== KIT (Mast/stem cell growth factor receptor Kit), Sus scrofa ==

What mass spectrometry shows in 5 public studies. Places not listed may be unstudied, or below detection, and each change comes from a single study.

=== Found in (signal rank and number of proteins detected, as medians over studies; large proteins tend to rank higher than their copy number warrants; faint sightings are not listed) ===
- cerebrospinal fluid | no. 380 of 740 (1 study)
- blood plasma | no. 550 of 1000 (1 study)
- granulosa cells | no. 2200 of 3700 (2 studies, 1800 to 2500)
- pancreatic ductal organoids | no. 5500 of 8300 (1 study)